bon (Bonus, isoform C) in Drosophila melanogaster

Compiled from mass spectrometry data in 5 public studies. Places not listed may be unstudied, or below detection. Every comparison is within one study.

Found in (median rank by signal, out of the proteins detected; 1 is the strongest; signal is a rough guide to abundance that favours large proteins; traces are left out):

• S2R+ cells	no. 2700 of 4200 (1 study)
• prepupa	no. 3900 of 6900 (1 study)

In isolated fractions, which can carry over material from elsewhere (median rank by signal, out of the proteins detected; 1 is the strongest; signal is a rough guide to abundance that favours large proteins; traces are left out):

• embryo, nuclear matrix	no. 280 of 1300 (1 study)
• embryo, nucleus	no. 980 of 3600 (1 study)

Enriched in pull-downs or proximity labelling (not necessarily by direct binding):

• anti-dCoREST pull-down vs IgG control, in anti-dCoREST pull-downs from nuclear extracts of Drosophila melanogaster S2 cells: 90x (n=4)